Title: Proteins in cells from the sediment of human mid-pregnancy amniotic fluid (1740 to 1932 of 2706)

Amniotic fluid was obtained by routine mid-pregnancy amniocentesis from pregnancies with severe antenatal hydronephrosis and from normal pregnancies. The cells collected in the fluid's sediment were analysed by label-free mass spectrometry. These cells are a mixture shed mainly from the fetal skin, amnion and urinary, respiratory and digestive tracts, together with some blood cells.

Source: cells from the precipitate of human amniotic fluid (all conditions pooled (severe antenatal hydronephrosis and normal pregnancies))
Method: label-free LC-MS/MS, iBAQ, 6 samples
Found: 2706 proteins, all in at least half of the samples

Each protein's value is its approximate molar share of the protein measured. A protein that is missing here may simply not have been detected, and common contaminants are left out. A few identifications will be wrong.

gene,accession,amount (ppm)
SNX3,O60493,27
PRKAR2A,P13861,27
ACBD3,Q9H3P7,26
IL36A,Q9UHA7,26
RRP9,O43818,26
ARMCX3,Q9UH62,26
TCERG1,O14776,26
CPSF7,Q8N684,26
ENY2,Q9NPA8,26
CD40,P25942,26
IDI1,Q13907,26
GNA13,Q14344,26
MTHFD2,P13995,26
NOC2L,Q9Y3T9,26
MRPS9,P82933,26
DYNC1LI2,O43237,26
SCRN1,Q12765,26
PLSCR3,Q9NRY6,26
LIN7C,Q9NUP9,26
AKR7A2,O43488,26
CNRIP1,Q96F85,26
RETSAT,Q6NUM9,25
CYFIP1,Q7L576,25
SH3BGRL,O75368,25
UBA6,A0AVT1,25
EIF5,P55010,25
NSA2,O95478,25
EIF4A2,Q14240,25
SRSF4,Q08170,25
ATP2C1,P98194,25
B4GALT1,P15291,25
SAR1B,Q9Y6B6,25
YARS1,P54577,25
RBBP7,Q16576,25
SRRM2,Q9UQ35,25
ABHD12,Q8N2K0,25
POLDIP3,Q9BY77,25
NRM,Q8IXM6,25
TSG101,Q99816,25
AP1B1,Q10567,24
UQCC2,Q9BRT2,24
GNAQ,P50148,24
BAIAP2,Q9UQB8,24
QKI,Q96PU8,24
DNAJA3,Q96EY1,24
DDX39A,O00148,24
SELENOT,P62341,24
CPNE1,Q99829,24
CHMP5,Q9NZZ3,24
PRPF4,O43172,24
SPATS2L,Q9NUQ6,24
COL1A2,P08123,24
TIMMDC1,Q9NPL8,24
PLXNB2,O15031,24
CLPTM1,O96005,24
MRPL28,Q13084,24
EEF1E1,O43324,23
PYGB,P11216,23
NUCKS1,Q9H1E3,23
MRPL3,P09001,23
MAN2A1,Q16706,23
NCKAP1,Q9Y2A7,23
PRKAR1A,P10644,23
DIAPH1,O60610,23
GMFB,P60983,23
GALNT1,Q10472,23
IK,Q13123,23
RHOB,P62745,23
CCAR1,Q8IX12,23
PTGES2,Q9H7Z7,23
FECH,P22830,23
ENDOD1,O94919,23
UXS1,Q8NBZ7,23
AARS1,P49588,23
MRPS10,P82664,23
OXA1L,Q15070,23
UBL3,O95164,23
STXBP3,O00186,23
YARS2,Q9Y2Z4,22
CENPV,Q7Z7K6,22
IGF2BP1,Q9NZI8,22
LSS,P48449,22
NECTIN2,Q92692,22
GCDH,Q92947,22
F3,P13726,22
RO60,P10155,22
ME1,P48163,22
PIGT,Q969N2,22
PFDN1,O60925,22
NUP98,P52948,22
ARL3,P36405,22
NCOA5,Q9HCD5,22
KYAT3,Q6YP21,22
EI24,O14681,22
CDH1,P12830,22
TTR,P02766,22
KIF5B,P33176,22
DNM2,P50570,22
XPO1,O14980,22
PPP1CA,P62136,22
TWF2,Q6IBS0,22
BOP1,Q14137,22
PXDN,Q92626,22
AK1,P00568,22
EIF3G,O75821,21
NUP37,Q8NFH4,21
PSMB2,P49721,21
HSDL1,Q3SXM5,21
TAP1,Q03518,21
DUSP3,P51452,21
HTATIP2,Q9BUP3,21
TGOLN2,O43493,21
ITPR3,Q14573,21
EXOSC3,Q9NQT5,21
SRP68,Q9UHB9,21
KPNA3,O00505,21
ACP2,P11117,21
PHYH,O14832,21
AGT,P01019,21
ERGIC2,Q96RQ1,21
NASP,P49321,21
TMEM120A,Q9BXJ8,21
THOC6,Q86W42,21
EIF4B,P23588,21
H1-10,Q92522,20
ITPA,Q9BY32,20
PRKCA,P17252,20
EMG1,Q92979,20
SLC39A14,Q15043,20
HSPB6,O14558,20
TWF1,Q12792,20
TAP2,Q03519,20
MRPL24,Q96A35,20
ARMC10,Q8N2F6,20
CTSL,P07711,20
FAS,P25445,20
UBE2M,P61081,20
CBFB,Q13951,20
GMDS,O60547,20
UTP4,Q969X6,20
STX8,Q9UNK0,20
ALG5,Q9Y673,20
PRPF38A,Q8NAV1,20
NUP50,Q9UKX7,20
TBL3,Q12788,20
PITPNB,P48739,20
HPRT1,P00492,20
PRPF31,Q8WWY3,20
COPS5,Q92905,20
TCEA1,P23193,20
PACSIN3,Q9UKS6,19
CELF1,Q92879,19
LMCD1,Q9NZU5,19
COL17A1,Q9UMD9,19
C3,P01024,19
HSPG2,P98160,19
BAG3,O95817,19
APOE,P02649,19
PTK7,Q13308,19
RAB34,Q9BZG1,19
WARS1,P23381,19
BPNT1,O95861,19
DENR,O43583,19
MEAK7,Q6P9B6,19
GPX4,P36969,19
YIPF3,Q9GZM5,19
MMUT,P22033,19
ACTR1B,P42025,19
EMC3,Q9P0I2,19
PTRHD1,Q6GMV3,19
PSME3,P61289,19
AP2A2,O94973,19
KHDRBS3,O75525,19
MAN2B1,O00754,19
HDAC1,Q13547,19
CHCHD6,Q9BRQ6,19
ZC3HAV1,Q7Z2W4,18
DYSF,O75923,18
MRPS24,Q96EL2,18
PPIH,O43447,18
ANO10,Q9NW15,18
ATP6V0A1,Q93050,18
LAMA5,O15230,18
MRPS34,P82930,18
CPT2,P23786,18
FLII,Q13045,18
SRPX,P78539,18
ATP2B4,P23634,18
ATAD3B,Q5T9A4,18
LPCAT3,Q6P1A2,18
RAB11FIP1,Q6WKZ4,18
NFS1,Q9Y697,18
HSD17B11,Q8NBQ5,18